GPM6B, Glycoprotein M6B in Bos taurus

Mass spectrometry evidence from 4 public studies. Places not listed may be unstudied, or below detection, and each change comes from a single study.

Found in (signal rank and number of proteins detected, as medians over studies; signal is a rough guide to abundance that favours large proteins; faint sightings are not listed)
- cerebral cortex	no. 480 of 1200 (1 study)
- 4-6 cell embryo	no. 750 of 1600 (1 study)
- 8-12 cell embryo	no. 750 of 1600 (1 study)
- blastocyst	no. 910 of 2000 (1 study)
- arcuate nucleus	no. 1700 of 4300 (1 study)

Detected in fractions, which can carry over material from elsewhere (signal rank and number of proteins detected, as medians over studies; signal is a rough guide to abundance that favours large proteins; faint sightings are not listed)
- rod outer segments, membranes	no. 620 of 2900 (1 study)